Title: Arabidopsis thaliana ARPC1A – Actin-related protein 2/3 complex subunit 1A [O80856]

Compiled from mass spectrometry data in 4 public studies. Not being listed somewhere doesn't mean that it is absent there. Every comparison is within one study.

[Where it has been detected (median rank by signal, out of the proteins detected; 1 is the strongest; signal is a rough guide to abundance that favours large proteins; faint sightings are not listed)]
- whole plant [no. 6500 of 10000 (1 study)]

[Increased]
- roots of 15-day-old Arabidopsis thaliana seedlings | ctu2 mutant vs wild type | 1.6x (n=6)

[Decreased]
- Arabidopsis thaliana plants | nitrogen starvation vs control with nitrogen, in atg7 knockout | quantified only in atg7 control (n=4)

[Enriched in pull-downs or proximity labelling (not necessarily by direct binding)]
- transgenic Arabidopsis thaliana seedlings expressing TurboID fusions, grown 16 days on 14N or 15N medium | BIN2-YFP-TurboID vs YFP-YFP-TurboID proximity labeling | 2.4x (n=2)